## XP_005663912.1 – heterogeneous nuclear ribonucleoprotein A1 isoform X2, Sus scrofa

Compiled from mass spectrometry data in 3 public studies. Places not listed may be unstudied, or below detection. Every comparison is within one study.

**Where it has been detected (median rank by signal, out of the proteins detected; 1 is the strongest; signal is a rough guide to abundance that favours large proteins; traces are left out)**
heart; rank 190 of 1700 (1 study)
mandibular alveolar bone; rank 120 of 400 (1 study)
skeletal muscle (upper arm); rank 340 of 1600 (1 study)
skeletal muscle (thigh); rank 350 of 1700 (1 study)
maxillary alveolar bone; rank 180 of 430 (1 study)
skeletal muscle; rank 410 of 1800 (2 studies, 400 to 420)
biceps femoris muscle; rank 530 of 910 (1 study)
triceps brachii muscle; rank 640 of 950 (1 study)